## Rattus norvegicus Dock2, Dedicator of cytokinesis 2

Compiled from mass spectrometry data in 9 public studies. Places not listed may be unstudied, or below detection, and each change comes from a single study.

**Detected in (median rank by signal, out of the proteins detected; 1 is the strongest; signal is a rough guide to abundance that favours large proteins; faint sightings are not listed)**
- NR8383 cells	#470 of 6000 (1 study)
- thymus	#570 of 3800 (1 study)
- biotube graft	#370 of 1600 (1 study)
- liver	#2400 of 5200 (2 studies, 550 to 4300)
- spinal cord	#4200 of 6700 (2 studies)
- neurointermediate lobe of pituitary	#5100 of 7800 (1 study)

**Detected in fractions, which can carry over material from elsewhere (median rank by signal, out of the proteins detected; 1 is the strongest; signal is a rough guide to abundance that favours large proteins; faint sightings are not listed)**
- brain, synaptic vesicles	#920 of 3200 (1 study)